# Equus caballus GRHPR, Glyoxylate and hydroxypyruvate reductase

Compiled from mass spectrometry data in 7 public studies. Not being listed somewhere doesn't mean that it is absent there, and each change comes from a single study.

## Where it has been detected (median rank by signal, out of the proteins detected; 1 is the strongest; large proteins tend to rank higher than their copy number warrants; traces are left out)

- left ventricle  #490 of 3600 (2 studies, 300 to 670)
- right atrium  #580 of 3900 (2 studies, 350 to 810)
- right ventricle  #750 of 4600 (1 study)
- left atrium  #750 of 3100 (3 studies, 340 to 1000)
- myofibroblasts  #1300 of 3200 (1 study)
- endometrium  #1200 of 2000 (1 study)
- superficial digital flexor tendon  #2300 of 4600 (1 study)
- common digital extensor tendon  #2300 of 3800 (1 study)
- articular cartilage  #2000 of 3000 (1 study)
- deep digital flexor tendon  #2600 of 3900 (1 study)